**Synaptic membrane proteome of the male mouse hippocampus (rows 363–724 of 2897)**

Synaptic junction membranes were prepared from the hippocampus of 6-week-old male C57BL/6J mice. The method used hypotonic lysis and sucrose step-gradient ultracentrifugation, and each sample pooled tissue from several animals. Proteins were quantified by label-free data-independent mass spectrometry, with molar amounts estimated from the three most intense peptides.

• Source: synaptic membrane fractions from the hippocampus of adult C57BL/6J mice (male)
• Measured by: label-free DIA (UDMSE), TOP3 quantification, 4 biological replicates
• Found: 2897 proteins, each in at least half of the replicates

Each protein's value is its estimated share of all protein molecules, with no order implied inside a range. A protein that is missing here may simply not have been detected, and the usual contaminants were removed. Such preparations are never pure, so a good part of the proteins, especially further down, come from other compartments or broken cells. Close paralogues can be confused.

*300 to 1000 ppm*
symbol	protein	known_location
Aak1	AP2-associated protein kinase 1	cell membrane and membrane
Abat	4-aminobutyrate aminotransferase, mitochondrial	mitochondrion
Abcb1a	ATP-dependent translocase ABCB1	cell membrane and apical cell membrane
Abcf3	ATP-binding cassette sub-family F member 3	
Abhd12	Lysophosphatidylserine lipase ABHD12	endoplasmic reticulum and mitochondrion
Ablim1	Actin-binding LIM protein 1	cytoplasm and cytoskeleton
Acaa2	3-ketoacyl-CoA thiolase, mitochondrial	mitochondrion
Acad9	Complex I assembly factor ACAD9, mitochondrial	mitochondrion
Acadvl	Very long-chain specific acyl-CoA dehydrogenase, mitochondrial	mitochondrion
Acsl5	Long-chain-fatty-acid--CoA ligase 5	mitochondrion and endoplasmic reticulum
Acsl6	Long-chain-fatty-acid--CoA ligase 6	mitochondrion and peroxisome
Actn2	Alpha-actinin-2	cytoplasm and myofibril
Actn4	Alpha-actinin-4	nucleus and cytoplasm
Adam23	Disintegrin and metalloproteinase domain-containing protein 23	cell membrane and secreted
Add3	Gamma-adducin	cytoplasm and cytoskeleton
Adgrb3	Adhesion G protein-coupled receptor B3	cell membrane
Adgrl1	Adhesion G protein-coupled receptor L1	cell membrane and cell projection
Afg3l2	Mitochondrial inner membrane m-AAA protease component AFG3L2	mitochondrion
Agap2	Arf-GAP with GTPase, ANK repeat and PH domain-containing protein 2	cytoplasm and nucleus
Agap3	Arf-GAP with GTPase, ANK repeat and PH domain-containing protein 3	cytoplasm
Aifm1	Apoptosis-inducing factor 1, mitochondrial	mitochondrion and cytoplasm
Ajm1	Apical junction component 1 homolog	apical cell membrane and cell projection
Aldh2	Aldehyde dehydrogenase, mitochondrial	mitochondrion
Aldh6a1	Methylmalonate-semialdehyde/malonate-semialdehyde dehydrogenase [acylating], mitochondrial	mitochondrion
Alg2	Alpha-1,3/1,6-mannosyltransferase ALG2	endoplasmic reticulum
Amph	Amphiphysin	cytoplasmic vesicle and secretory vesicle
Anxa5	Annexin A5	
Apob	Apolipoprotein B-100	cytoplasm and secreted
Aqp4	Aquaporin-4	cell membrane and basolateral cell membrane
Arf3	ADP-ribosylation factor 3	Golgi and cytoplasm
Arfgap1	ADP-ribosylation factor GTPase-activating protein 1	cytoplasm and Golgi
Arhgef2	Rho guanine nucleotide exchange factor 2	cytoplasm and cytoskeleton
Armc10	Armadillo repeat-containing protein 10	endoplasmic reticulum and mitochondrion
Arpc1a	Actin-related protein 2/3 complex subunit 1A	cytoplasm and cytoskeleton
Arpc2	Actin-related protein 2/3 complex subunit 2	cytoplasm and cytoskeleton
Arpc4	Actin-related protein 2/3 complex subunit 4	cytoplasm and cytoskeleton
Astn1	Astrotactin-1	cell membrane and perikaryon
Atl1	Atlastin-1	endoplasmic reticulum and Golgi
Atp5mj	ATP synthase F(0) complex subunit j, mitochondrial	mitochondrion
Atrx	Transcriptional regulator ATRX	nucleus and chromosome
Auh	Methylglutaconyl-CoA hydratase, mitochondrial	mitochondrion
Bdh1	D-beta-hydroxybutyrate dehydrogenase, mitochondrial	mitochondrion
Begain	Brain-enriched guanylate kinase-associated protein	cytoplasm and membrane
Bin1	Myc box-dependent-interacting protein 1	nucleus and cytoplasm
Blm	RecQ-like DNA helicase BLM	nucleus
C1qbp	Complement component 1 Q subcomponent-binding protein, mitochondrial	mitochondrion and nucleus
C2cd2l	Phospholipid transfer protein C2CD2L	endoplasmic reticulum and cell membrane
Cacna1e	Voltage-dependent R-type calcium channel subunit alpha-1E	membrane
Cacng8	Voltage-dependent calcium channel gamma-8 subunit	cell membrane and postsynaptic density membrane
Cadm1	Cell adhesion molecule 1	cell membrane and synaptic cell membrane
Cadm4	Cell adhesion molecule 4	membrane
Camkv	CaM kinase-like vesicle-associated protein	cell membrane and cytoplasmic vesicle membrane
Cap1	Adenylyl cyclase-associated protein 1	cell membrane
Cask	Peripheral plasma membrane protein CASK	nucleus and cytoplasm
Ccdc57	Coiled-coil domain-containing protein 57	cytoplasm and cytoskeleton
Cct2	T-complex protein 1 subunit beta	cytoplasm
Cct6a	T-complex protein 1 subunit zeta	cytoplasm
Cct7	T-complex protein 1 subunit eta	cytoplasm
Cct8	T-complex protein 1 subunit theta	cytoplasm and cytoskeleton
Cd200	OX-2 membrane glycoprotein	cell membrane
Cd81	CD81 antigen	cell membrane and basolateral cell membrane
Cdc42	Cell division control protein 42 homolog	cell membrane and midbody
Cep162	Centrosomal protein of 162 kDa	cytoplasm and cytoskeleton
Cep250	Centrosome-associated protein CEP250	cytoplasm and perinuclear region
Cep295	Centrosomal protein of 295 kDa	cytoplasm and cytoskeleton
Cfl1	Cofilin-1	nucleus and cytoplasm
Chchd6	MICOS complex subunit Mic25	mitochondrion
Ckap5	Cytoskeleton-associated protein 5	cytoplasm and cytoskeleton
Clta	Clathrin light chain A	cytoplasmic vesicle membrane and membrane
Cltb	Clathrin light chain B	cytoplasmic vesicle membrane and membrane
Cntnap1	Contactin-associated protein 1	membrane and cell junction
Cntrl	Centriolin	cytoplasm and cytoskeleton
Coro1a	Coronin-1A	cytoplasm and cytoskeleton
Cpe	Carboxypeptidase E	cytoplasmic vesicle and secretory vesicle
Crip2	Cysteine-rich protein 2	
Crocc	Rootletin	cytoplasm and cytoskeleton
Ctbp1	C-terminal-binding protein 1	cytoplasm and nucleus
Ctnnd1	Catenin delta-1	cell junction and adherens junction
Cttn	Src substrate cortactin	cytoplasm and cytoskeleton
Cux2	Homeobox protein cut-like 2	nucleus
Cyb5a	Cytochrome b5	endoplasmic reticulum and microsome membrane
Cyb5b	Cytochrome b5 type B	mitochondrion
Cyfip2	Cytoplasmic FMR1-interacting protein 2	cytoplasm and nucleus
Dagla	Diacylglycerol lipase-alpha	cell membrane and cell projection
Dbn1	Drebrin	cytoplasm and cell projection
Dbnl	Drebrin-like protein	cytoplasm and cytoskeleton
Dclk1	Serine/threonine-protein kinase DCLK1	
Dctn2	Dynactin subunit 2	cytoplasm and cytoskeleton
Ddx6	Probable ATP-dependent RNA helicase DDX6	cytoplasm and p-body
Dlg3	Disks large homolog 3	
Dlgap2	Disks large-associated protein 2	cell membrane and postsynaptic density
Dlgap3	Disks large-associated protein 3	cell membrane and postsynaptic density
Dlgap4	Disks large-associated protein 4	membrane
Dmtn	Dematin	cytoplasm and cytosol
Dmxl2	DmX-like protein 2	cytoplasmic vesicle and secretory vesicle
Dnah12	Dynein axonemal heavy chain 12	cytoplasm and cytoskeleton
Dnah8	Dynein axonemal heavy chain 8	cytoplasm and cytoskeleton
Dnaja2	DnaJ homolog subfamily A member 2	membrane
Dnaja3	DnaJ homolog subfamily A member 3, mitochondrial	mitochondrion and cytoplasm
Dnajc11	DnaJ homolog subfamily C member 11	mitochondrion
Dnm1l	Dynamin-1-like protein	cytoplasm and cytosol
Dpp10	Inactive dipeptidyl peptidase 10	cell membrane
Dst	Dystonin	cytoplasm and cytoskeleton
Dynll1	Dynein light chain 1, cytoplasmic	cytoplasm and cytoskeleton
Dynll2	Dynein light chain 2, cytoplasmic	cytoplasm and cytoskeleton
Dysf	Dysferlin	cell membrane and sarcolemma
Echs1	Enoyl-CoA hydratase, mitochondrial	mitochondrion
Eci1	Enoyl-CoA delta isomerase 1, mitochondrial	mitochondrion
Eef1a2	Elongation factor 1-alpha 2	endoplasmic reticulum
Eef2	Elongation factor 2	cytoplasm and nucleus
Ehd2	EH domain-containing protein 2	cell membrane and membrane
Esyt2	Extended synaptotagmin-2	cell membrane and endoplasmic reticulum
Etfa	Electron transfer flavoprotein subunit alpha, mitochondrial	mitochondrion
Etfb	Electron transfer flavoprotein subunit beta	mitochondrion
Etfdh	Electron transfer flavoprotein-ubiquinone oxidoreductase, mitochondrial	mitochondrion
Faah	Fatty-acid amide hydrolase 1	endoplasmic reticulum and Golgi
Fam171a2	Protein FAM171A2	membrane
Fbxo2	F-box only protein 2	cytoplasm and microsome membrane
Fbxo41	F-box only protein 41	
Flot1	Flotillin-1	cell membrane and endosome
Flot2	Flotillin-2	cell membrane and membrane
Gabbr2	Gamma-aminobutyric acid type B receptor subunit 2	cell membrane and postsynaptic cell membrane
Gabra1	Gamma-aminobutyric acid receptor subunit alpha-1	postsynaptic cell membrane and cell membrane
Gad1	Glutamate decarboxylase 1	
Gatm	Glycine amidinotransferase, mitochondrial	mitochondrion
Gdap1	Ganglioside-induced differentiation-associated protein 1	mitochondrion and cytoplasm
Gdap1l1	Ganglioside-induced differentiation-associated protein 1-like 1	
Git1	ARF GTPase-activating protein GIT1	cytoplasm and presynapse
Gk	Glycerol kinase	mitochondrion and nucleus
Gnas	Guanine nucleotide-binding protein G(s) subunit alpha isoforms XLas	cell membrane and apical cell membrane
Gnb5	Guanine nucleotide-binding protein subunit beta-5	membrane
Gng7	Guanine nucleotide-binding protein G(I)/G(S)/G(O) subunit gamma-7	cell membrane
Golga4	Golgin subfamily A member 4	cytoplasm and Golgi
Got1	Aspartate aminotransferase, cytoplasmic	cytoplasm
Gphn	Gephyrin	postsynaptic cell membrane and cell membrane
Gpr158	Metabotropic glycine receptor	cell membrane and postsynaptic cell membrane
Gpr37l1	G-protein coupled receptor 37-like 1	cell membrane and cell projection
Gprin1	G protein-regulated inducer of neurite outgrowth 1	cell membrane and cell projection
Gria1	Glutamate receptor 1	cell membrane and endoplasmic reticulum
Gria3	Glutamate receptor 3	cell membrane and postsynaptic cell membrane
Grin1	Glutamate receptor ionotropic, NMDA 1	cell membrane and postsynaptic cell membrane
Grin2a	Glutamate receptor ionotropic, NMDA 2A	cell projection and dendritic spine
Grip1	Glutamate receptor-interacting protein 1	membrane and cytoplasmic vesicle
Gsk3b	Glycogen synthase kinase-3 beta	cytoplasm and nucleus
H1-0	Histone H1.0	nucleus and chromosome
H1-3	Histone H1.3	nucleus and chromosome
H2ax	Histone H2AX	nucleus and chromosome
H3-3a	Histone H3.3	nucleus and chromosome
H3c1	Histone H3.1	nucleus and chromosome
H3c2	Histone H3.2	nucleus and chromosome
Hars1	Histidine--tRNA ligase, cytoplasmic	cytoplasm
Hba	Hemoglobin subunit alpha	
Herc2	E3 ubiquitin-protein ligase HERC2	cytoplasm and cytoskeleton
Hnrnph2	Heterogeneous nuclear ribonucleoprotein H2	nucleus and nucleoplasm
Hnrnpk	Heterogeneous nuclear ribonucleoprotein K	cytoplasm and nucleus
Hnrnpu	Heterogeneous nuclear ribonucleoprotein U	nucleus and chromosome
Homer1	Homer protein homolog 1	cytoplasm and postsynaptic density
Hpca	Neuron-specific calcium-binding protein hippocalcin	cytoplasm and cytosol
Hras	GTPase HRas	cell membrane and Golgi
Hspa4	Heat shock 70 kDa protein 4	cytoplasm
Hsph1	Heat shock protein 105 kDa	cytoplasm and nucleus
Hyou1	Hypoxia up-regulated protein 1	endoplasmic reticulum
Iars2	Isoleucine--tRNA ligase, mitochondrial	mitochondrion
Igsf8	Immunoglobulin superfamily member 8	cell membrane
Itpr1	Inositol 1,4,5-trisphosphate-gated calcium channel ITPR1	endoplasmic reticulum and cytoplasmic vesicle
Jup	Junction plakoglobin	cell junction and adherens junction
Kalrn	Kalirin	cytoplasm and cytoskeleton
Kcna2	Potassium voltage-gated channel subfamily A member 2	cell membrane and membrane
Kcnma1	Calcium-activated potassium channel subunit alpha-1	cell membrane
Kctd12	BTB/POZ domain-containing protein KCTD12	presynaptic cell membrane and postsynaptic cell membrane
Kdm5d	Lysine-specific demethylase 5D	nucleus
Kmt2c	Histone-lysine N-methyltransferase 2C	nucleus
Kmt2d	Histone-lysine N-methyltransferase 2D	nucleus
Lars1	Leucine--tRNA ligase, cytoplasmic	cytoplasm
Lgi1	Leucine-rich glioma-inactivated protein 1	secreted and synapse
Lingo1	Leucine-rich repeat and immunoglobulin-like domain-containing nogo receptor-interacting protein 1	cell membrane
Lonp1	Lon protease homolog, mitochondrial	mitochondrion
Lrp1	Prolow-density lipoprotein receptor-related protein 1	cell membrane and membrane
Lrpap1	Alpha-2-macroglobulin receptor-associated protein	rough endoplasmic reticulum lumen and endoplasmic reticulum
Lrpprc	Leucine-rich PPR motif-containing protein, mitochondrial	mitochondrion and nucleus
Mag	Myelin-associated glycoprotein	cell membrane and membrane raft
Maoa	Amine oxidase [flavin-containing] A	mitochondrion
Maob	Amine oxidase [flavin-containing] B	mitochondrion
Map4	Microtubule-associated protein 4	cytoplasm and cytoskeleton
Mapre2	Microtubule-associated protein RP/EB family member 2	cytoplasm and cytoskeleton
Mast4	Microtubule-associated serine/threonine-protein kinase 4	cytoplasm
Mccc1	Methylcrotonoyl-CoA carboxylase subunit alpha, mitochondrial	mitochondrion
Mcu	Calcium uniporter protein, mitochondrial	mitochondrion
Mfn2	Mitofusin-2	mitochondrion
Mga	MAX gene-associated protein	nucleus
Mlc1	Membrane protein MLC1	membrane and cell membrane
Mog	Myelin-oligodendrocyte glycoprotein	membrane
mt-Nd2	NADH-ubiquinone oxidoreductase chain 2	mitochondrion
Mtch1	Mitochondrial carrier homolog 1	mitochondrion
Mtcl2	Microtubule cross-linking factor 2	secreted and cytoplasm
Mtcl3	Microtubule cross-linking factor 3	membrane
Mtpn	Myotrophin	cytoplasm and nucleus
Mtx2	Metaxin-2	mitochondrion
Mycbp2	E3 ubiquitin-protein ligase MYCBP2	nucleus and cell projection
Myh10	Myosin-10	cell projection and lamellipodium
Myh11	Myosin-11	melanosome and cytoplasm
Myh7	Myosin-7	cytoplasm and myofibril
Myh9	Myosin-9	cytoplasm and cytoskeleton
Myo1g	Unconventional myosin-Ig	cell membrane and cell projection
Napa	Alpha-soluble NSF attachment protein	cell membrane
Napg	Gamma-soluble NSF attachment protein	membrane and Golgi
Ncam2	Neural cell adhesion molecule 2	cell membrane
Ncdn	Neurochondrin	cytoplasm and cytosol
Ncor2	Nuclear receptor corepressor 2	nucleus
Ndrg1	Protein NDRG1	cytoplasm and cytosol
Ndrg3	Protein NDRG3	
Ndufa10	NADH dehydrogenase [ubiquinone] 1 alpha subcomplex subunit 10, mitochondrial	mitochondrion
Ndufa11	NADH dehydrogenase [ubiquinone] 1 alpha subcomplex subunit 11	mitochondrion
Ndufa13	NADH dehydrogenase [ubiquinone] 1 alpha subcomplex subunit 13	mitochondrion and nucleus
Ndufb2	NADH dehydrogenase [ubiquinone] 1 beta subcomplex subunit 2, mitochondrial	mitochondrion
Ndufb5	NADH dehydrogenase [ubiquinone] 1 beta subcomplex subunit 5, mitochondrial	mitochondrion
Ndufb6	NADH dehydrogenase [ubiquinone] 1 beta subcomplex subunit 6	mitochondrion
Ndufb7	NADH dehydrogenase [ubiquinone] 1 beta subcomplex subunit 7	mitochondrion
Ndufs5	NADH dehydrogenase [ubiquinone] iron-sulfur protein 5	mitochondrion
Ndufs6	NADH dehydrogenase [ubiquinone] iron-sulfur protein 6, mitochondrial	mitochondrion
Ndufs7	NADH dehydrogenase [ubiquinone] iron-sulfur protein 7, mitochondrial	mitochondrion
Nin	Ninein	cytoplasm and cytoskeleton
Nlgn3	Neuroligin-3	cell membrane and synapse
Nptx1	Neuronal pentraxin-1	secreted and cytoplasmic vesicle
Nrxn1	Neurexin-1	presynaptic cell membrane
Ntrk2	BDNF/NT-3 growth factors receptor	cell membrane and endosome membrane
Ociad2	OCIA domain-containing protein 2	endosome and mitochondrion
Olfm1	Noelin	secreted and synapse
P4hb	Protein disulfide-isomerase	endoplasmic reticulum and melanosome
Pc	Pyruvate carboxylase, mitochondrial	mitochondrion
Pcbp1	Poly(rC)-binding protein 1	nucleus and cytoplasm
Pcca	Propionyl-CoA carboxylase alpha chain, mitochondrial	mitochondrion
Pccb	Propionyl-CoA carboxylase beta chain, mitochondrial	mitochondrion
Pde2a	cGMP-dependent 3',5'-cyclic phosphodiesterase	cytoplasm and mitochondrion
Pdia6	Protein disulfide-isomerase A6	endoplasmic reticulum and cell membrane
Pdp1	[Pyruvate dehydrogenase [acetyl-transferring]]-phosphatase 1, mitochondrial	mitochondrion
Pebp1	Phosphatidylethanolamine-binding protein 1	cytoplasm
Pfkm	ATP-dependent 6-phosphofructokinase, muscle type	cytoplasm and cell projection
Pfkp	ATP-dependent 6-phosphofructokinase, platelet type	cytoplasm
Pgam1	Phosphoglycerate mutase 1	
Phactr1	Phosphatase and actin regulator 1	cytoplasm and synapse
Picalm	Phosphatidylinositol-binding clathrin assembly protein	cell membrane and membrane
Piezo1	Piezo-type mechanosensitive ion channel component 1	endoplasmic reticulum and cell membrane
Pkp4	Plakophilin-4	cell junction and desmosome
Plpp3	Phospholipid phosphatase 3	cell membrane and basolateral cell membrane
Plppr2	Phospholipid phosphatase-related protein type 2	membrane
Plppr4	Phospholipid phosphatase-related protein type 4	postsynaptic density membrane
Ppfia2	Liprin-alpha-2	cytoplasm and cell surface
Ppia	Peptidyl-prolyl cis-trans isomerase A	cytoplasm and secreted
Ppp1r9b	Neurabin-2	cytoplasm and cytoskeleton
Ppp2ca	Serine/threonine-protein phosphatase 2A catalytic subunit alpha isoform	cytoplasm and nucleus
Ppp3ca	Protein phosphatase 3 catalytic subunit alpha	cytoplasm and cell membrane
Prdx2	Peroxiredoxin-2	cytoplasm
Prdx5	Peroxiredoxin-5, mitochondrial	mitochondrion and cytoplasm
Prkar2a	cAMP-dependent protein kinase type II-alpha regulatory subunit	cytoplasm and cell membrane
Prkar2b	cAMP-dependent protein kinase type II-beta regulatory subunit	cytoplasm and cell membrane
Prkca	Protein kinase C alpha type	cytoplasm and cell membrane
Prkcb	Protein kinase C beta type	cytoplasm and nucleus
Prkdc	DNA-dependent protein kinase catalytic subunit	nucleus and nucleolus
Prrt1	Proline-rich transmembrane protein 1	cell membrane and synapse
Psd	PH and SEC7 domain-containing protein 1	cell membrane and cell projection
Psd3	PH and SEC7 domain-containing protein 3	cell membrane and cell projection
Ptprs	Receptor-type tyrosine-protein phosphatase S	cell membrane and cell projection
Qdpr	Dihydropteridine reductase	
Rab11b	Ras-related protein Rab-11B	recycling endosome membrane and cytoplasmic vesicle
Rab18	Ras-related protein Rab-18	endoplasmic reticulum and Golgi
Rab1b	Ras-related protein Rab-1B	cytoplasm and membrane
Rab21	Ras-related protein Rab-21	endoplasmic reticulum and Golgi
Rab3b	Ras-related protein Rab-3B	cell membrane and Golgi
Rab4a	Ras-related protein Rab-4A	membrane and cytoplasm
Rab5a	Ras-related protein Rab-5A	cell membrane and early endosome membrane
Rab5c	Ras-related protein Rab-5C	cell membrane and early endosome membrane
Rab6b	Ras-related protein Rab-6B	Golgi and endoplasmic reticulum
Rab8b	Ras-related protein Rab-8B	cell membrane and cytoplasmic vesicle
Ranbp2	E3 SUMO-protein ligase RanBP2	nucleus and nuclear pore complex
Rap1b	Ras-related protein Rap-1b	cell membrane and cytoplasm
Rap2a	Ras-related protein Rap-2a	midbody and cell projection
Rapgef2	Rap guanine nucleotide exchange factor 2	cytoplasm and perinuclear region
Rapgef4	Rap guanine nucleotide exchange factor 4	cytoplasm and membrane
Rfc1	Replication factor C subunit 1	nucleus
Rhoa	Transforming protein RhoA	cell membrane and cytoplasm
Rhot1	Mitochondrial Rho GTPase 1	mitochondrion
Rims1	Regulating synaptic membrane exocytosis protein 1	cell membrane and synapse
Rims2	Regulating synaptic membrane exocytosis protein 2	synapse and synaptosome
Rnf214	RING finger protein 214	
Rph3a	Rabphilin-3A	cytoplasmic vesicle and secretory vesicle
Rpl14	Large ribosomal subunit protein eL14	cytoplasm
Rpl18	Large ribosomal subunit protein eL18	cytoplasm and cytosol
Rpl19	Large ribosomal subunit protein eL19	cytoplasm
Rpl28	Large ribosomal subunit protein eL28	cytoplasm
Rpl3	Large ribosomal subunit protein uL3	nucleus and nucleolus
Rpl32	Large ribosomal subunit protein eL32	cytoplasm
Rpl4	Large ribosomal subunit protein uL4	cytoplasm
Rpl5	Large ribosomal subunit protein uL18	cytoplasm and nucleus
Rpl7	Large ribosomal subunit protein uL30	cytoplasm
Rpl7a	Large ribosomal subunit protein eL8	cytoplasm
Rpl8	Large ribosomal subunit protein uL2	cytoplasm
Rplp0	Large ribosomal subunit protein uL10	nucleus and cytoplasm
Rpn1	Dolichyl-diphosphooligosaccharide--protein glycosyltransferase subunit 1	endoplasmic reticulum
Rps3a	Small ribosomal subunit protein eS1	cytoplasm and nucleus
Rps8	Small ribosomal subunit protein eS8	cytoplasm and membrane
Ryr2	Ryanodine receptor 2	sarcoplasmic reticulum membrane
Ryr3	Ryanodine receptor 3	sarcoplasmic reticulum membrane
Scamp1	Secretory carrier-associated membrane protein 1	Golgi and recycling endosome membrane
Sdhb	Succinate dehydrogenase [ubiquinone] iron-sulfur subunit, mitochondrial	mitochondrion
Sec22b	Vesicle-trafficking protein SEC22b	endoplasmic reticulum and Golgi
Sema4d	Semaphorin-4D	cell membrane
Septin6	Septin-6	cytoplasm and cytoskeleton
Set	Protein SET	cytoplasm and cytosol
Sf3a3	Splicing factor 3A subunit 3	nucleus
Sfxn5	Sideroflexin-5	mitochondrion
Shisa7	Protein shisa-7	postsynaptic density membrane
Sirt2	NAD-dependent protein deacetylase sirtuin-2	nucleus and cytoplasm
Skt	Sickle tail protein	cytoplasm and cytoskeleton
Slc25a1	Tricarboxylate transport protein, mitochondrial	mitochondrion
Slc25a14	Brain mitochondrial carrier protein 1	mitochondrion
Slc25a18	Mitochondrial glutamate carrier 2	mitochondrion
Slc2a1	Solute carrier family 2, facilitated glucose transporter member 1	cell membrane and photoreceptor inner segment
Slc32a1	Vesicular inhibitory amino acid transporter	cytoplasmic vesicle membrane and presynapse
Slc4a10	Sodium-driven chloride bicarbonate exchanger	basolateral cell membrane and apical cell membrane
Slc4a4	Electrogenic sodium bicarbonate cotransporter 1	basolateral cell membrane and cell membrane
Slc6a1	Sodium- and chloride-dependent GABA transporter 1	cell membrane and presynapse
Slc6a17	Sodium-dependent neutral amino acid transporter SLC6A17	cytoplasmic vesicle and secretory vesicle
Slc7a14	Solute carrier family 7 member 14	lysosome
Smg1	Serine/threonine-protein kinase SMG1	nucleus and cytoplasm
Snap91	Clathrin coat assembly protein AP180	cell membrane and membrane
Snph	Syntaphilin	membrane and synapse
Sorbs2	Sorbin and SH3 domain-containing protein 2	cytoplasm and perinuclear region
Sptb	Spectrin beta chain, erythrocytic	cytoplasm and cytoskeleton
Stip1	Stress-induced-phosphoprotein 1	cytoplasm and nucleus
Stx12	Syntaxin-12	endosome membrane and Golgi
Stxbp5l	Syntaxin-binding protein 5-like	cytoplasm and cell membrane
Synj1	Synaptojanin-1	cytoplasm and perinuclear region
Tbcd	Tubulin-specific chaperone D	cell junction and tight junction
Tcp1	T-complex protein 1 subunit alpha	cytoplasm and cytosol
Tenm4	Teneurin-4	cell membrane and cell projection
Timm29	Mitochondrial import inner membrane translocase subunit Tim29	mitochondrion
Timm44	Mitochondrial import inner membrane translocase subunit TIM44	mitochondrion
Tmed10	Transmembrane emp24 domain-containing protein 10	endoplasmic reticulum and Golgi
Tomm22	Mitochondrial import receptor subunit TOM22 homolog	mitochondrion
Tomm40	Mitochondrial import receptor subunit TOM40 homolog	mitochondrion
Tpi1	Triosephosphate isomerase	cytoplasm
Tpm3	Tropomyosin alpha-3 chain	cytoplasm and cytoskeleton
Tpr	Nucleoprotein TPR	nucleus and nuclear pore complex
Tspan2	Tetraspanin-2	membrane
Tspan7	Tetraspanin-7	membrane
Ttyh1	Protein tweety homolog 1	cell membrane
Ubxn4	UBX domain-containing protein 4	endoplasmic reticulum and nucleus
Uqcrq	Cytochrome b-c1 complex subunit 8	mitochondrion
Uso1	General vesicular transport factor p115	cytoplasm and cytosol
Vamp1	Vesicle-associated membrane protein 1	cytoplasmic vesicle and secretory vesicle
Vcp	Transitional endoplasmic reticulum ATPase	cytoplasm and cytosol
Vim	Vimentin	cytoplasm and cytoskeleton
Vsnl1	Visinin-like protein 1	
Vwa8	von Willebrand factor A domain-containing protein 8	mitochondrion
Wasf1	Actin-binding protein WASF1	cytoplasm and cytoskeleton
Wdr1	WD repeat-containing protein 1	cytoplasm and cytoskeleton
Wfs1	Wolframin	endoplasmic reticulum and cytoplasmic vesicle
Wiz	Protein Wiz	nucleus
Ywhab	14-3-3 protein beta/alpha	cytoplasm and melanosome
Ywhaq	14-3-3 protein theta	cytoplasm
Zc3h13	Zinc finger CCCH domain-containing protein 13	nucleus and nucleoplasm